# acss1 Acetyl-coenzyme A synthetase in Danio rerio

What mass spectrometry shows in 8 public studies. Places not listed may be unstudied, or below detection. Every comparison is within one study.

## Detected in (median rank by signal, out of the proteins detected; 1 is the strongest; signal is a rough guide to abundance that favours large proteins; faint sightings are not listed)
ventricle: no. 360 of 5000 (1 study)
atrium: no. 390 of 5300 (1 study)
heart: no. 300 of 1200 (1 study)
liver: no. 860 of 5200 (1 study)
heart atrium: no. 400 of 830 (1 study)
eye: no. 1200 of 2700 (1 study)
sperm: no. 2900 of 4700 (1 study)
larval trunk: no. 3600 of 5700 (1 study)

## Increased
zebrafish PAC2 embryonic cell line cultured cells | day 14 (stationary phase) vs day 8 (exponential phase) | 3.1x (n=4)